# Sus scrofa XP_003134215.1 – NADH dehydrogenase

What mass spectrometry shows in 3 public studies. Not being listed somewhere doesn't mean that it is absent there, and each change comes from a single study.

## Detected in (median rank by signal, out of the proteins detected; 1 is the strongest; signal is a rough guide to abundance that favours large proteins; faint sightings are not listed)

- heart | no. 220 of 1300 (2 studies, 190 to 260)
- triceps brachii muscle | no. 280 of 950 (1 study)
- skeletal muscle | no. 410 of 1800 (2 studies, 390 to 430)
- biceps femoris muscle | no. 380 of 910 (1 study)
- skeletal muscle (thigh) | no. 610 of 1700 (1 study)
- skeletal muscle (upper arm) | no. 660 of 1600 (1 study)
- muscle satellite cells | no. 1100 of 2700 (1 study)